Title: Plasmodium falciparum Sphingomyelin phosphodiesterase (PF3D7_1238600) [Q8I537]

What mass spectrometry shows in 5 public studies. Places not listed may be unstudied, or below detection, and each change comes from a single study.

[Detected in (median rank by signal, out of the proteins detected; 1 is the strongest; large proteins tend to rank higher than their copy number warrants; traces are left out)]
  cultured cells (Plasmodium falciparum with Homo sapiens)	rank 710 of 2500 (1 study)
  gametocytes	rank 1300 of 4300 (1 study)
  cultured cells	rank 1200 of 3800 (2 studies, 1100 to 1400)
  stage V gametocytes	rank 1100 of 2300 (1 study)
  asexual blood stage (Plasmodium falciparum with Homo sapiens)	rank 2200 of 5900 (1 study)